# Protein PEAK3 (PEAK3), Homo sapiens

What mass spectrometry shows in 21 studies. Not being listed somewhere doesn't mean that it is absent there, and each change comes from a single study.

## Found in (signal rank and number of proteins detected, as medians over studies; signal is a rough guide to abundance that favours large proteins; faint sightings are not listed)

- blood neutrophils | no. 1600 of 3900 (8 studies, middle half 1400 to 1800)
- sputum | no. 1500 of 2600 (1 study)
- neutrophils | no. 1900 of 3100 (4 studies, 1700 to 2100)
- low-density neutrophils | no. 2100 of 3200 (1 study)
- vertebra bone marrow | no. 2800 of 5400 (1 study)
- vertebra | no. 3400 of 5700 (1 study)
- pelvis bone marrow | no. 3400 of 5500 (1 study)
- pelvis | no. 3400 of 5400 (1 study)
- MV4-11 cells | no. 4600 of 8100 (2 studies, 4000 to 5300)
- iPSC-derived macrophages | no. 5600 of 9100 (1 study)

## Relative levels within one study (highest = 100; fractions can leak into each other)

- TALL-104 cells 100, A3 cells 14, COG-LL-355h cells 13, Kasumi-9 cells 12, down to REH cells 10

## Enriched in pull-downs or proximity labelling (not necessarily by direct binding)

- anti-HA pull-downs from human MCF-10A cells; HA-PEAK3 pull-down vs empty vector pull-down, no EGF: quantified only in PEAK3 no EGF (n=3)
- anti-HA pull-downs from human MCF-10A cells; HA-PEAK3 pull-down vs empty vector pull-down, both with EGF for 5 min: quantified only in PEAK3 EGF (n=3)

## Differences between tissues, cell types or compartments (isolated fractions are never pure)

- Homo sapiens; low-density vs normal-density neutrophils, both from G-CSF-treated donors: 1.9x lower (n=6)
- Homo sapiens; low-density vs normal-density neutrophils, both after surgery: 11x lower (n=4)

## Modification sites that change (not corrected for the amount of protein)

- S47 phosphorylation (Q6ZS72): human skin-derived mast cells cultured from skin; SCF (8 min) vs untreated: quantified only in SCF 8 min (n=3)
- S47 phosphorylation (Q6ZS72): human skin-derived mast cells cultured from skin; SCF (30 min) vs untreated: quantified only in SCF 30 min (n=3)
- S47 phosphorylation (Q6ZS72): human skin-derived mast cells cultured from foreskin tissue; SCF (8 min) vs untreated: quantified only in SCF 8 min (n=3)
- S47 phosphorylation (Q6ZS72): human skin-derived mast cells cultured from foreskin tissue; SCF (30 min) vs untreated: quantified only in SCF 30 min (n=3)
- Y24 phosphotyrosine (pY-IP enriched phosphorylation) (Q6ZS72): human MV4-11 leukemia cells; 100 nM midostaurin vs vehicle: 17x lower (n=2)